## CEP170B CEP170_C domain-containing protein, Gallus gallus

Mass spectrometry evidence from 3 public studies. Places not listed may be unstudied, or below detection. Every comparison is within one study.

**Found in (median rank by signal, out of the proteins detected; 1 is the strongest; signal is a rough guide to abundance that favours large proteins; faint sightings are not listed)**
- brain: rank 1400 of 6300 (1 study)
- midbrain: rank 3700 of 5800 (1 study)

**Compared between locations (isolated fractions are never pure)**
- migrasomes (collagen) vs cell body, in Gallus gallus embryo cells: 2.3x lower (n=3)
- migrasomes (trypsin) vs cell body, in Gallus gallus embryo cells: 2.3x lower (n=2)